**CRB2 Protein crumbs homolog 2 in Homo sapiens [Q5IJ48]**

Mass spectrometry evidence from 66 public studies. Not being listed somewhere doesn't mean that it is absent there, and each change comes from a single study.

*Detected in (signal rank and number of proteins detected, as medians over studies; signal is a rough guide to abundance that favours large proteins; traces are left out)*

  kidney organoids  #330 of 4200 (1 study)
  glomerulus  #340 of 1800 (5 studies, 170 to 650)
  glomeruli  #360 of 1600 (3 studies, 260 to 490)
  neural stem cells  #1200 of 8400 (2 studies, 1200 to 1300)
  differentiated neurons  #1100 of 3200 (1 study)
  neural stem cell spheroids  #960 of 2600 (1 study)
  urine  #880 of 2000 (5 studies, 500 to 1300)
  iPSC-derived retinal pigment epithelium  #1800 of 7600 (1 study)
  iPSC-derived astrocytes  #1700 of 6100 (2 studies, 1500 to 2000)
  neural progenitor cells  #2000 of 7500 (2 studies, 1300 to 2700)
  H226 cells  #1400 of 3100 (1 study)
  iPSC-derived podocytes  #1500 of 3400 (1 study)
  pluripotent stem cell-derived neurons  #1700 of 4100 (1 study)
  choroid plexus organoids  #2200 of 6300 (1 study)
  embryoid bodies  #2400 of 7200 (1 study)
  brain organoids (Homo sapiens with Oropouche virus)  #2100 of 5200 (1 study)
  iPSC-derived midbrain progenitor cells  #2400 of 6700 (1 study)
  iPSC-derived neuronal cells  #2800 of 7600 (1 study)
  cerebral organoids  #2600 of 6800 (5 studies, 630 to 3400)
  iPSC-derived neural cells  #3200 of 8300 (1 study)
  differentiated neural progenitor cells  #2800 of 5900 (1 study)
  telencephalic organoids  #2800 of 5900 (1 study)
  iPSC-derived astrocytes (Homo sapiens with JC polyomavirus)  #3300 of 7600 (1 study)
  brainstem organoids  #2100 of 3000 (1 study)
  iPSC-derived cardiac cells  #3200 of 6800 (1 study)
  KURAMOCHI cells  #2800 of 5100 (1 study)
  kidney  #3000 of 5400 (2 studies, 2800 to 3100)
  OVSAHO cells  #2800 of 5000 (1 study)
  anterior lens capsule  #3000 of 5500 (1 study)
  retinal pigment epithelium  #3500 of 7100 (1 study)
  embryonic stem cells  #4600 of 9300 (2 studies, 3800 to 5400)
  iPSC-derived cardiomyocytes  #4600 of 8600 (2 studies, 4300 to 4800)
  ARPE-19 cells  #4800 of 8300 (1 study)
  foreskin fibroblasts  #5100 of 9000 (1 study)
  D283 Med cells  #5400 of 9600 (1 study)
  HAP1 cells  #4900 of 7100 (1 study)

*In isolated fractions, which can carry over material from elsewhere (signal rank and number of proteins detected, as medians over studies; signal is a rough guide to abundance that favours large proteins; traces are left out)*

  ARPE-19 cells, early endosomes  #500 of 2600 (1 study)
  Kelly cells, plasma membrane  #850 of 3400 (1 study)

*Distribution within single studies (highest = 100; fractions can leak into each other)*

  CAL-51 cells 100, HCC1143 cells 15, HCC1419 cells 7, SUM149PT cells 6, down to T47D cells 4
  embryoid bodies 100, induced pluripotent stem cells 12, foreskin fibroblasts 10
  SNU-182 cells 100, Huh7 cells 29, PH5CH hepatocytes 27, HuH-6 cells 1
  SNU-182 cells 100, Huh7 cells 28, PH5CH cells 27, Huh-6 cells 1

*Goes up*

  human cerebral organoids derived from stem cells | day 25 vs day 0 of differentiation | 1.4-fold (n=4)
  human cerebral organoids derived from stem cells | day 43 vs day 0 of differentiation | 1.4-fold (n=4)
  human neocortex-derived neuroepithelial stem cell cultures | 30 days of differentiation vs undifferentiated stem cells | 3.6-fold (n=3)
  human neocortex-derived neuroepithelial stem cell cultures | 60 days of differentiation vs undifferentiated stem cells | 4.9-fold (n=3)
  human neocortex-derived neuroepithelial stem cell cultures | 90 days of differentiation vs undifferentiated stem cells | 2.9-fold (n=3)
  human neocortex-derived neuroepithelial stem cell cultures | 120 days of differentiation vs undifferentiated stem cells | 4.2-fold (n=2)
  embryoid bodies differentiated from human hi12 iPSCs vs human hi12 induced pluripotent stem cells | embryoid bodies vs iPSCs | 7.3-fold (n=3)
  embryoid bodies differentiated from human H9 embryonic stem cells vs human H9 embryonic stem cells | embryoid body differentiation vs undifferentiated stem cells | 1.5-fold (n=3)
  embryoid bodies differentiated from human HS980 embryonic stem cells vs human HS980 embryonic stem cells | embryoid body differentiation vs undifferentiated stem cells | 1.3-fold (n=3)
  human KOLF2.1J iPSCs differentiated into neurons in culture | day 3 of neuronal differentiation vs undifferentiated iPSCs | 2.6-fold (n=5)
  human KOLF2.1J iPSCs differentiated into neurons in culture | day 28 of neuronal differentiation vs undifferentiated iPSCs | 1.7-fold (n=5)
  neural progenitor cells differentiated from human induced pluripotent stem cells vs human induced pluripotent stem cells | neural progenitor cells vs pluripotent stem cells | quantified only in NPC (n=6)
  human high-grade serous ovarian cancer cells | MEK inhibitor (72 h) vs DMSO | 1.7-fold (n=3)
  human ReNcell neural stem cells differentiated into neurons | day 3 vs day 0 of neuronal induction, 2D culture | 2.1-fold (n=2)
  human ReNcell neural stem cells differentiated into neurons | day 8 vs day 0 of neuronal induction, 2D culture | 1.5-fold (n=2)
  human ReNcell neural stem cells differentiated into neurons | day 3 vs day 0 of neuronal induction, 3D culture | 1.8-fold (n=2)
  human ReNcell neural stem cells differentiated into neurons | day 8 vs day 0 of neuronal induction, 3D culture | 1.6-fold (n=2)
  human ReNcell neural stem cells differentiated into neurons | day 18 vs day 0 of neuronal induction, 3D culture | 1.3-fold (n=2)
  human pluripotent stem cells differentiating into cerebral organoids | 4 days vs 0 min of differentiation | 2.1-fold (n=4)
  human pluripotent stem cells differentiating into cerebral organoids | 8 days vs 0 min of differentiation | 2.4-fold (n=4)

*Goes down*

  brain organoids derived from human induced pluripotent stem cells | prototypic OROV BeAn infection vs mock | 1.9-fold (n=3)
  brain organoids derived from human induced pluripotent stem cells | novel reassortant OROV infection vs mock | 2-fold (n=3)
  human iPSC-derived cardiomyocytes | day 60 vs day 5 of maturation, wild type | 3.8-fold (n=3)
  human iPSC-derived cardiomyocytes | day 60 vs day 5 of maturation, cTnC D65A mutant | 16-fold (n=3)
  human induced pluripotent stem cells differentiated into keratinocytes in culture | day 17 of differentiation vs day 0 | quantified only in Day 0 (n=5)
  iPSC-derived kidney organoids at day 20 of differentiation | hypoxia (1% O2, 48 h) vs normoxia at day 20 | 1.7-fold (n=4)
  kidney organoids differentiated from human induced pluripotent stem cells | day 34 vs day 22 of differentiation | 11-fold (n=3)
  human induced pluripotent stem cell-derived retinal pigment epithelium monolayers | 12 h after enzymatic dissociation vs undissociated monolayer | 1.5-fold (n=3)
  intact dorsal forebrain-enriched telencephalic organoids grown from human H9 embryonic stem cells | day 60 vs day 40 | 1.6-fold (n=3)
  intact dorsal forebrain-enriched telencephalic organoids grown from human H9 embryonic stem cells | day 90 vs day 60 | 1.4-fold (n=3)
  urine of adult people | CKD stage 3 vs healthy controls | 4.5-fold (n=6)
  urine of people in living kidney transplantation | recipients 4 weeks after transplantation vs donors before transplantation | 2.2-fold (n=23)

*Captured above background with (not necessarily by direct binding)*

  streptavidin pull-downs from patient-derived glioblastoma culture U3017MG | endocytosed biotinylated capture vs control capture, hypoxia | 5.7-fold (n=3)

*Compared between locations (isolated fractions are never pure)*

  laser-microdissected epithelial cells from human fallopian tube lesions and high-grade serous carcinoma | FOXJ1-positive vs FOXJ1-negative epithelium | 2-fold lower (n=25)
  Homo sapiens | KURAMOCHI vs CAOV3 cells | quantified only in KURAMOCHI (n=6)
  human neural stem cells | nucleus vs cytosol | 2-fold higher (n=4)

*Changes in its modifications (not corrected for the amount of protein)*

  S1274 phosphorylation (Q5IJ48): human ML-1 cells | 10% serum (10 min) vs untreated | 23-fold lower (n=4)